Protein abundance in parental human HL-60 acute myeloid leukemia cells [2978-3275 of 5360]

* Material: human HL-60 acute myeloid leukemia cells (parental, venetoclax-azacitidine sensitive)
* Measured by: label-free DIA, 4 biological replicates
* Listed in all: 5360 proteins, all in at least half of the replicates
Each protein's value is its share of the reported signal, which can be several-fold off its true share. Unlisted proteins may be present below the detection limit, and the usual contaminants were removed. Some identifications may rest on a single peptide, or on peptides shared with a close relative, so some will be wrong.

* NTMT1, N-terminal Xaa-Pro-Lys N-methyltransferase 1 [Q9BV86] — 15 ppm
* UVRAG, UV radiation resistance-associated gene protein [Q9P2Y5] — 15 ppm
* CERT1, Ceramide transfer protein [Q9Y5P4] — 15 ppm
* PDHB, Pyruvate dehydrogenase E1 component subunit beta, mitochondrial [P11177] — 15 ppm
* EXTL2, Exostosin-like 2 [Q9UBQ6] — 15 ppm
* RAB5IF, GEL complex subunit OPTI [Q9BUV8] — 15 ppm
* NUP85, Nuclear pore complex protein Nup85 [Q9BW27] — 15 ppm
* EML3, Echinoderm microtubule-associated protein-like 3 [Q32P44] — 15 ppm
* SESN2, Sestrin-2 [P58004] — 15 ppm
* ITCH, E3 ubiquitin-protein ligase Itchy homolog [Q96J02] — 15 ppm
* MOB2, MOB kinase activator 2 [Q70IA6] — 15 ppm
* UQCRB, Cytochrome b-c1 complex subunit 7 [P14927] — 15 ppm
* PGGT1B, Geranylgeranyl transferase type-1 subunit beta [P53609] — 15 ppm
* PTP4A2, Protein tyrosine phosphatase type IVA 2 [Q12974] — 15 ppm
* RFC3, Replication factor C subunit 3 [P40938] — 15 ppm
* CHID1, Chitinase domain-containing protein 1 [Q9BWS9] — 15 ppm
* TIGAR, Fructose-2,6-bisphosphatase TIGAR [Q9NQ88] — 15 ppm
* IFRD2, Interferon-related developmental regulator 2 [Q12894] — 15 ppm
* CBLL2, E3 ubiquitin-protein ligase CBLL2 [Q8N7E2] — 15 ppm
* FIBP, Acidic fibroblast growth factor intracellular-binding protein [O43427] — 15 ppm
* KDM5B, Lysine-specific demethylase 5B [Q9UGL1] — 15 ppm
* PRRC2A, Protein PRRC2A [P48634] — 15 ppm
* MTX1, Metaxin-1 [Q13505] — 15 ppm
* GPATCH1, G patch domain-containing protein 1 [Q9BRR8] — 15 ppm
* WEE1, Wee1-like protein kinase [P30291] — 15 ppm
* HIBCH, 3-hydroxyisobutyryl-CoA hydrolase, mitochondrial [Q6NVY1] — 15 ppm
* SUMO2, Small ubiquitin-related modifier 2 [P61956] — 15 ppm
* HCFC1, Host cell factor 1 [P51610] — 15 ppm
* RBM22, Pre-mRNA-splicing factor RBM22 [Q9NW64] — 15 ppm
* DNAJC7, DnaJ homolog subfamily C member 7 [Q99615] — 15 ppm
* GDAP2, Ganglioside-induced differentiation-associated protein 2 [Q9NXN4] — 15 ppm
* EPM2AIP1, EPM2A-interacting protein 1 [Q7L775] — 15 ppm
* MOB3A, MOB kinase activator 3A [Q96BX8] — 15 ppm
* ACTR5, Actin-related protein 5 [Q9H9F9] — 15 ppm
* CEP76, Centrosomal protein of 76 kDa [Q8TAP6] — 15 ppm
* S100A4, Protein S100-A4 [P26447] — 15 ppm
* EMC4, ER membrane protein complex subunit 4 [Q5J8M3] — 15 ppm
* USF1, Upstream stimulatory factor 1 [P22415] — 15 ppm
* SMG8, Nonsense-mediated mRNA decay factor SMG8 [Q8ND04] — 15 ppm
* FNBP4, Formin-binding protein 4 [Q8N3X1] — 15 ppm
* ACTL6A, Actin-like protein 6A [O96019] — 15 ppm
* PPIF, Peptidyl-prolyl cis-trans isomerase F, mitochondrial [P30405] — 15 ppm
* GPN3, GPN-loop GTPase 3 [Q9UHW5] — 15 ppm
* SDE2, Splicing regulator SDE2 [Q6IQ49] — 15 ppm
* SCARB2, Lysosome membrane protein 2 [Q14108] — 15 ppm
* ZMYM3, Zinc finger MYM-type protein 3 [Q14202] — 15 ppm
* VAMP7, Vesicle-associated membrane protein 7 [P51809] — 15 ppm
* MTR, Methionine synthase [Q99707] — 15 ppm
* NEDD1, Protein NEDD1 [Q8NHV4] — 15 ppm
* MIOS, GATOR2 complex protein MIOS [Q9NXC5] — 15 ppm
* NARS2, Asparaginyl-tRNA synthetase [Q96I59] — 15 ppm
* RXRB, Retinoic acid receptor RXR-beta [P28702] — 15 ppm
* DDX3X, ATP-dependent RNA helicase DDX3X [O00571] — 15 ppm
* RNF149, E3 ubiquitin-protein ligase RNF149 [Q8NC42] — 15 ppm
* KBTBD11, Kelch repeat and BTB domain-containing protein 11 [O94819] — 15 ppm
* ARL8B, ADP-ribosylation factor-like protein 8B [Q9NVJ2] — 15 ppm
* CCDC59, Thyroid transcription factor 1-associated protein 26 [Q9P031] — 15 ppm
* PRDX2, Peroxiredoxin-2 [P32119] — 15 ppm
* MT-ND5, NADH-ubiquinone oxidoreductase chain 5 [P03915] — 15 ppm
* NDUFV3, NADH dehydrogenase [ubiquinone] flavoprotein 3, mitochondrial [P56181] — 15 ppm
* HDAC3, Histone deacetylase 3 [O15379] — 15 ppm
* TMUB1, Transmembrane and ubiquitin-like domain-containing protein 1 [Q9BVT8] — 15 ppm
* TIMM17B, Mitochondrial import inner membrane translocase subunit Tim17-B [O60830] — 15 ppm
* KDM4A, Lysine-specific demethylase 4A [O75164] — 15 ppm
* DNAJC21, DnaJ homolog subfamily C member 21 [Q5F1R6] — 15 ppm
* CERS6, Ceramide synthase 6 [Q6ZMG9] — 15 ppm
* VCPIP1, Deubiquitinating protein VCPIP1 [Q96JH7] — 14 ppm
* MOGS, Mannosyl-oligosaccharide glucosidase [Q13724] — 14 ppm
* AIMP1, Aminoacyl tRNA synthase complex-interacting multifunctional protein 1 [Q12904] — 14 ppm
* PAPOLG, Poly(A) polymerase gamma [Q9BWT3] — 14 ppm
* HMG20A, High mobility group protein 20A [Q9NP66] — 14 ppm
* HEXB, Beta-hexosaminidase subunit beta [P07686] — 14 ppm
* WIPI2, WD repeat domain phosphoinositide-interacting protein 2 [Q9Y4P8] — 14 ppm
* MRPS15, Small ribosomal subunit protein uS15m [P82914] — 14 ppm
* ORC1, Origin recognition complex subunit 1 [Q13415] — 14 ppm
* ARFIP1, Arfaptin-1 [P53367] — 14 ppm
* HNRNPU, Heterogeneous nuclear ribonucleoprotein U [Q00839] — 14 ppm
* TSEN54, tRNA-splicing endonuclease subunit Sen54 [Q7Z6J9] — 14 ppm
* VPS13A, Intermembrane lipid transfer protein VPS13A [Q96RL7] — 14 ppm
* BRAT1, Integrator complex assembly factor BRAT1 [Q6PJG6] — 14 ppm
* ZKSCAN1, Zinc finger protein with KRAB and SCAN domains 1 [P17029] — 14 ppm
* NIT1, Deaminated glutathione amidase [Q86X76] — 14 ppm
* CCNH, Cyclin-H [P51946] — 14 ppm
* DERPC, Decreased expression in renal and prostate cancer protein [P0CG12] — 14 ppm
* BLOC1S3, Biogenesis of lysosome-related organelles complex 1 subunit 3 [Q6QNY0] — 14 ppm
* GTF2H3, General transcription factor IIH subunit 3 [Q13889] — 14 ppm
* MKI67, Proliferation marker protein Ki-67 [P46013] — 14 ppm
* EIF1, Eukaryotic translation initiation factor 1 [P41567] — 14 ppm
* TAF8, Transcription initiation factor TFIID subunit 8 [Q7Z7C8] — 14 ppm
* PLBD2, Putative phospholipase B-like 2 [Q8NHP8] — 14 ppm
* SETD3, Actin-histidine N-methyltransferase [Q86TU7] — 14 ppm
* KIF21A, Kinesin-like protein KIF21A [Q7Z4S6] — 14 ppm
* GALM, Galactose mutarotase [Q96C23] — 14 ppm
* CYFIP1, Cytoplasmic FMR1-interacting protein 1 [Q7L576] — 14 ppm
* SPTBN2, Spectrin beta chain, non-erythrocytic 2 [O15020] — 14 ppm
* PFN2, Profilin-2 [P35080] — 14 ppm
* PPP1R11, E3 ubiquitin-protein ligase PPP1R11 [O60927] — 14 ppm
* L3MBTL3, Lethal(3)malignant brain tumor-like protein 3 [Q96JM7] — 14 ppm
* NDFIP2, NEDD4 family-interacting protein 2 [Q9NV92] — 14 ppm
* TALDO1, Transaldolase [P37837] — 14 ppm
* TOE1, Target of EGR1 protein 1 [Q96GM8] — 14 ppm
* METTL17, Ribosome assembly protein METTL17, mitochondrial [Q9H7H0] — 14 ppm
* RRP36, Ribosomal RNA processing protein 36 homolog [Q96EU6] — 14 ppm
* ANKRD10, Ankyrin repeat domain-containing protein 10 [Q9NXR5] — 14 ppm
* COMMD10, COMM domain-containing protein 10 [Q9Y6G5] — 14 ppm
* SRRT, Serrate RNA effector molecule homolog [Q9BXP5] — 14 ppm
* TRIM26, Tripartite motif-containing protein 26 [Q12899] — 14 ppm
* UCKL1, Uridine-cytidine kinase-like 1 [Q9NWZ5] — 14 ppm
* AGPAT5, 1-acyl-sn-glycerol-3-phosphate acyltransferase epsilon [Q9NUQ2] — 14 ppm
* SRSF8, Serine/arginine-rich splicing factor 8 [Q9BRL6] — 14 ppm
* TPRG1L, Tumor protein p63-regulated gene 1-like protein [Q5T0D9] — 14 ppm
* BEND3, BEN domain-containing protein 3 [Q5T5X7] — 14 ppm
* NPEPPS, Puromycin-sensitive aminopeptidase [P55786] — 14 ppm
* ELMO3, Engulfment and cell motility protein 3 [Q96BJ8] — 14 ppm
* AGO1, Protein argonaute-1 [Q9UL18] — 14 ppm
* AMPD2, AMP deaminase 2 [Q01433] — 14 ppm
* MAGEA4, Melanoma-associated antigen 4 [P43358] — 14 ppm
* KDM3A, Lysine-specific demethylase 3A [Q9Y4C1] — 14 ppm
* ELAC2, Zinc phosphodiesterase ELAC protein 2 [Q9BQ52] — 14 ppm
* EEF1AKMT4, EEF1A lysine methyltransferase 4 [P0DPD7] — 14 ppm
* MSI2, RNA-binding protein Musashi homolog 2 [Q96DH6] — 14 ppm
* GTF2A2, Transcription initiation factor IIA subunit 2 [P52657] — 14 ppm
* IGLL1, Immunoglobulin lambda-like polypeptide 1 [P15814] — 14 ppm
* LPCAT4, Lysophospholipid acyltransferase LPCAT4 [Q643R3] — 14 ppm
* IPO13, Importin-13 [O94829] — 14 ppm
* AFG2A, ATPase family gene 2 protein homolog A [Q8NB90] — 14 ppm
* B3GAT3, Galactosylgalactosylxylosylprotein 3-beta-glucuronosyltransferase 3 [O94766] — 14 ppm
* DDAH2, Putative hydrolase DDAH2 [O95865] — 14 ppm
* FIP1L1, Pre-mRNA 3'-end-processing factor FIP1 [Q6UN15] — 13 ppm
* CIZ1, Cip1-interacting zinc finger protein [Q9ULV3] — 13 ppm
* SGPL1, Sphingosine-1-phosphate lyase 1 [O95470] — 13 ppm
* INO80C, INO80 complex subunit C [Q6PI98] — 13 ppm
* ADA, Adenosine deaminase [P00813] — 13 ppm
* POLD3, DNA polymerase delta subunit 3 [Q15054] — 13 ppm
* ACYP2, Acylphosphatase-2 [P14621] — 13 ppm
* CCDC9, Coiled-coil domain-containing protein 9 [Q9Y3X0] — 13 ppm
* ATF6B, Cyclic AMP-dependent transcription factor ATF-6 beta [Q99941] — 13 ppm
* NUFIP1, FMR1-interacting protein NUFIP1 [Q9UHK0] — 13 ppm
* PRAF2, PRA1 family protein 2 [O60831] — 13 ppm
* TTK, Dual specificity protein kinase TTK [P33981] — 13 ppm
* ASRGL1, Isoaspartyl peptidase/L-asparaginase [Q7L266] — 13 ppm
* NOP16, Nucleolar protein 16 [Q9Y3C1] — 13 ppm
* FGD3, FYVE, RhoGEF and PH domain-containing protein 3 [Q5JSP0] — 13 ppm
* INPP4A, Inositol polyphosphate-4-phosphatase type I A [Q96PE3] — 13 ppm
* KIF4A, Chromosome-associated kinesin KIF4A [O95239] — 13 ppm
* KIDINS220, Kinase D-interacting substrate of 220 kDa [Q9ULH0] — 13 ppm
* UBP1, Upstream-binding protein 1 [Q9NZI7] — 13 ppm
* ACSS2, Acetyl-coenzyme A synthetase, cytoplasmic [Q9NR19] — 13 ppm
* PHAX, Phosphorylated adapter RNA export protein [Q9H814] — 13 ppm
* GLTP, Glycolipid transfer protein [Q9NZD2] — 13 ppm
* MED30, Mediator of RNA polymerase II transcription subunit 30 [Q96HR3] — 13 ppm
* ANAPC4, Anaphase-promoting complex subunit 4 [Q9UJX5] — 13 ppm
* NGLY1, Peptide-N(4)-(N-acetyl-beta-glucosaminyl)asparagine amidase [Q96IV0] — 13 ppm
* CA8, Carbonic anhydrase-related protein [P35219] — 13 ppm
* DYNLT1, Dynein light chain Tctex-type 1 [P63172] — 13 ppm
* QRSL1, Glutamyl-tRNA(Gln) amidotransferase subunit A, mitochondrial [Q9H0R6] — 13 ppm
* DDX19A, ATP-dependent RNA helicase DDX19A [Q9NUU7] — 13 ppm
* SPI1, Transcription factor PU.1 [P17947] — 13 ppm
* STOML2, Stomatin-like protein 2, mitochondrial [Q9UJZ1] — 13 ppm
* SMN1, Survival motor neuron protein [Q16637] — 13 ppm
* TMEM126B, Complex I assembly factor TMEM126B, mitochondrial [Q8IUX1] — 13 ppm
* SNX12, Sorting nexin-12 [Q9UMY4] — 13 ppm
* DGKE, Diacylglycerol kinase epsilon [P52429] — 13 ppm
* OSTM1, Osteopetrosis-associated transmembrane protein 1 [Q86WC4] — 13 ppm
* IKBIP, Inhibitor of nuclear factor kappa-B kinase-interacting protein [Q70UQ0] — 13 ppm
* TRABD, TraB domain-containing protein [Q9H4I3] — 13 ppm
* ARPP19, cAMP-regulated phosphoprotein 19 [P56211] — 13 ppm
* CIAO2A, Cytosolic iron-sulfur assembly component 2A [Q9H5X1] — 13 ppm
* PLSCR1, Phospholipid scramblase 1 [O15162] — 13 ppm
* CAPZA2, F-actin-capping protein subunit alpha-2 [P47755] — 13 ppm
* MAD2L2, Mitotic spindle assembly checkpoint protein MAD2B [Q9UI95] — 13 ppm
* H2AX, Histone H2AX [P16104] — 13 ppm
* NCBP3, Nuclear cap-binding protein subunit 3 [Q53F19] — 13 ppm
* PI4K2A, Phosphatidylinositol 4-kinase type 2-alpha [Q9BTU6] — 13 ppm
* AKAP9, A-kinase anchor protein 9 [Q99996] — 13 ppm
* SCD, Stearoyl-CoA desaturase [O00767] — 13 ppm
* DDA1, DET1- and DDB1-associated protein 1 [Q9BW61] — 13 ppm
* CLPTM1, Putative lipid scramblase CLPTM1 [O96005] — 13 ppm
* ATG101, Autophagy-related protein 101 [Q9BSB4] — 13 ppm
* LIMD1, LIM domain-containing protein 1 [Q9UGP4] — 13 ppm
* FAR2, Fatty acyl-CoA reductase 2 [Q96K12] — 13 ppm
* ADD1, Alpha-adducin [P35611] — 13 ppm
* NUDT9, ADP-ribose pyrophosphatase, mitochondrial [Q9BW91] — 13 ppm
* ITPR2, Inositol 1,4,5-trisphosphate-gated calcium channel ITPR2 [Q14571] — 13 ppm
* PRCP, Lysosomal Pro-X carboxypeptidase [P42785] — 13 ppm
* MYSM1, Deubiquitinase MYSM1 [Q5VVJ2] — 13 ppm
* LGALS9, Galectin-9 [O00182] — 13 ppm
* PDCD7, Programmed cell death protein 7 [Q8N8D1] — 13 ppm
* DEGS1, Sphingolipid delta(4)-desaturase DES1 [O15121] — 13 ppm
* MORF4L1, Mortality factor 4-like protein 1 [Q9UBU8] — 13 ppm
* RETREG3, Reticulophagy regulator 3 [Q86VR2] — 13 ppm
* ADGB, Androglobin [Q8N7X0] — 13 ppm
* SENP3, Sentrin-specific protease 3 [Q9H4L4] — 13 ppm
* TBC1D23, TBC1 domain family member 23 [Q9NUY8] — 13 ppm
* CCDC137, Coiled-coil domain-containing protein 137 [Q6PK04] — 13 ppm
* HAUS5, HAUS augmin-like complex subunit 5 [O94927] — 13 ppm
* VPS35L, VPS35 endosomal protein-sorting factor-like [Q7Z3J2] — 13 ppm
* TMC6, Transmembrane channel-like protein 6 [Q7Z403] — 13 ppm
* DHX34, Probable ATP-dependent RNA helicase DHX34 [Q14147] — 13 ppm
* PDF, Peptide deformylase, mitochondrial [Q9HBH1] — 13 ppm
* AMDHD2, N-acetylglucosamine-6-phosphate deacetylase [Q9Y303] — 13 ppm
* RSF1, Remodeling and spacing factor 1 [Q96T23] — 13 ppm
* BRD3, Bromodomain-containing protein 3 [Q15059] — 13 ppm
* SCPEP1, Retinoid-inducible serine carboxypeptidase [Q9HB40] — 13 ppm
* ITPR1, Inositol 1,4,5-trisphosphate-gated calcium channel ITPR1 [Q14643] — 13 ppm
* NUDT16L1, Tudor-interacting repair regulator protein [Q9BRJ7] — 13 ppm
* IMMT, MICOS complex subunit MIC60 [Q16891] — 13 ppm
* ZNF384, Zinc finger protein 384 [Q8TF68] — 13 ppm
* CMC2, COX assembly mitochondrial protein 2 homolog [Q9NRP2] — 13 ppm
* MACROH2A2, Core histone macro-H2A.2 [Q9P0M6] — 13 ppm
* GNB1L, Guanine nucleotide-binding protein subunit beta-like protein 1 [Q9BYB4] — 13 ppm
* TRAPPC2/TRAPPC2B, Trafficking protein particle complex subunit 2 [P0DI81] — 13 ppm
* RNF7, RING-box protein 2 [Q9UBF6] — 13 ppm
* SMYD3, Histone-lysine N-methyltransferase SMYD3 [Q9H7B4] — 12 ppm
* PEX16, Peroxisomal membrane protein PEX16 [Q9Y5Y5] — 12 ppm
* MAP1LC3B2/MAP1LC3B, Microtubule-associated protein 1 light chain 3 beta 2 [A6NCE7] — 12 ppm
* RBM26, RNA-binding protein 26 [Q5T8P6] — 12 ppm
* METTL26, Methyltransferase-like 26 [Q96S19] — 12 ppm
* CHD2, Chromodomain-helicase-DNA-binding protein 2 [O14647] — 12 ppm
* DNAJC2, DnaJ homolog subfamily C member 2 [Q99543] — 12 ppm
* XYLB, Xylulose kinase [O75191] — 12 ppm
* YEATS2, YEATS domain-containing protein 2 [Q9ULM3] — 12 ppm
* FBRSL1, Fibrosin-1-like protein [Q9HCM7] — 12 ppm
* GCDH, Glutaryl-CoA dehydrogenase, mitochondrial [Q92947] — 12 ppm
* ABCC4, ATP-binding cassette sub-family C member 4 [O15439] — 12 ppm
* TMED1, Transmembrane emp24 domain-containing protein 1 [Q13445] — 12 ppm
* FN1, Fibronectin [P02751] — 12 ppm
* EIF3L, Eukaryotic translation initiation factor 3 subunit L [Q9Y262] — 12 ppm
* PPP3CB, Serine/threonine-protein phosphatase 2B catalytic subunit beta isoform [P16298] — 12 ppm
* PARS2, Probable proline--tRNA ligase, mitochondrial [Q7L3T8] — 12 ppm
* PCLAF, PCNA-associated factor [Q15004] — 12 ppm
* DHRS1, Dehydrogenase/reductase SDR family member 1 [Q96LJ7] — 12 ppm
* SLBP, Histone RNA hairpin-binding protein [Q14493] — 12 ppm
* RGS19, Regulator of G-protein signaling 19 [P49795] — 12 ppm
* CHAF1A, Chromatin assembly factor 1 subunit A [Q13111] — 12 ppm
* ACTB, Actin, cytoplasmic 1 [P60709] — 12 ppm
* GNA11, Guanine nucleotide-binding protein subunit alpha-11 [P29992] — 12 ppm
* CHD8, Chromodomain-helicase-DNA-binding protein 8 [Q9HCK8] — 12 ppm
* NEK7, Serine/threonine-protein kinase Nek7 [Q8TDX7] — 12 ppm
* SETMAR, Histone-lysine N-methyltransferase SETMAR [Q53H47] — 12 ppm
* LRRC8A, Volume-regulated anion channel subunit LRRC8A [Q8IWT6] — 12 ppm
* CDCA7, Cell division cycle-associated protein 7 [Q9BWT1] — 12 ppm
* PALD1, Paladin [Q9ULE6] — 12 ppm
* SLC30A7, Zinc transporter 7 [Q8NEW0] — 12 ppm
* GABPB1, GA-binding protein subunit beta-1 [Q06547] — 12 ppm
* DBN1, Drebrin [Q16643] — 12 ppm
* ZFAND6, AN1-type zinc finger protein 6 [Q6FIF0] — 12 ppm
* PPP2R2D, Serine/threonine-protein phosphatase 2A 55 kDa regulatory subunit B delta isoform [Q66LE6] — 12 ppm
* CETN3, Centrin-3 [O15182] — 12 ppm
* PLP2, Proteolipid protein 2 [Q04941] — 12 ppm
* ZNF845, Zinc finger protein 845 [Q96IR2] — 12 ppm
* MED11, Mediator of RNA polymerase II transcription subunit 11 [Q9P086] — 12 ppm
* TMED3, Transmembrane emp24 domain-containing protein 3 [Q9Y3Q3] — 12 ppm
* UBR1, E3 ubiquitin-protein ligase UBR1 [Q8IWV7] — 12 ppm
* LAPTM5, Lysosomal-associated transmembrane protein 5 [Q13571] — 12 ppm
* RBM39, RNA-binding protein 39 [Q14498] — 12 ppm
* NOTCH1, Neurogenic locus notch homolog protein 1 [P46531] — 12 ppm
* RIDA, 2-iminobutanoate/2-iminopropanoate deaminase [P52758] — 12 ppm
* VPS72, Vacuolar protein sorting-associated protein 72 homolog [Q15906] — 12 ppm
* RAB1C, Putative Ras-related protein Rab-1C [Q92928] — 12 ppm
* ACTR8, Actin-related protein 8 [Q9H981] — 12 ppm
* NELFB, Negative elongation factor B [Q8WX92] — 12 ppm
* UXT, Protein UXT [Q9UBK9] — 12 ppm
* UTP11, Probable U3 small nucleolar RNA-associated protein 11 [Q9Y3A2] — 12 ppm
* PLS3, Plastin-3 [P13797] — 12 ppm
* LRRC57, Leucine-rich repeat-containing protein 57 [Q8N9N7] — 12 ppm
* POLR1G, DNA-directed RNA polymerase I subunit RPA34 [O15446] — 12 ppm
* MALT1, Mucosa-associated lymphoid tissue lymphoma translocation protein 1 [Q9UDY8] — 12 ppm
* DPM3, Dolichol-phosphate mannosyltransferase subunit 3 [Q9P2X0] — 12 ppm
* GLMN, Glomulin [Q92990] — 12 ppm
* ATXN2, Ataxin-2 [Q99700] — 12 ppm
* UHRF2, E3 ubiquitin-protein ligase UHRF2 [Q96PU4] — 12 ppm
* CSTB, Cystatin-B [P04080] — 12 ppm
* ARSB, Arylsulfatase B [P15848] — 12 ppm
* GOSR2, Golgi SNAP receptor complex member 2 [O14653] — 12 ppm
* UBL7, Ubiquitin-like protein 7 [Q96S82] — 12 ppm
* KCTD21, BTB/POZ domain-containing protein KCTD21 [Q4G0X4] — 12 ppm
* UBA3, NEDD8-activating enzyme E1 catalytic subunit [Q8TBC4] — 12 ppm
* TIMMDC1, Complex I assembly factor TIMMDC1, mitochondrial [Q9NPL8] — 12 ppm
* STX12, Syntaxin-12 [Q86Y82] — 12 ppm
* APLP2, Amyloid beta precursor like protein 2 [Q06481] — 12 ppm
* CHRAC1, Chromatin accessibility complex protein 1 [Q9NRG0] — 12 ppm
* BORCS5, BLOC-1-related complex subunit 5 [Q969J3] — 12 ppm
* RPP38, Ribonuclease P protein subunit p38 [P78345] — 12 ppm
* BUD31, Protein BUD31 homolog [P41223] — 12 ppm
* CHURC1, Protein Churchill [Q8WUH1] — 12 ppm
* RAP2B, Ras-related protein Rap-2b [P61225] — 12 ppm
* SCAF1, Splicing factor, arginine/serine-rich 19 [Q9H7N4] — 12 ppm
* TXNDC9, Thioredoxin domain-containing protein 9 [O14530] — 12 ppm
* HNRNPCL2, Heterogeneous nuclear ribonucleoprotein C-like 2 [B2RXH8] — 12 ppm
* TOR1B, Torsin-1B [O14657] — 12 ppm
* HEATR5B, HEAT repeat-containing protein 5B [Q9P2D3] — 12 ppm
* ZFP91, E3 ubiquitin-protein ligase ZFP91 [Q96JP5] — 12 ppm
* NRM, Nurim [Q8IXM6] — 12 ppm
* ZNHIT3, Zinc finger HIT domain-containing protein 3 [Q15649] — 12 ppm
* KANSL2, KAT8 regulatory NSL complex subunit 2 [Q9H9L4] — 12 ppm
* TMEM59, Transmembrane protein 59 [Q9BXS4] — 12 ppm
* CRYM, Ketimine reductase mu-crystallin [Q14894] — 12 ppm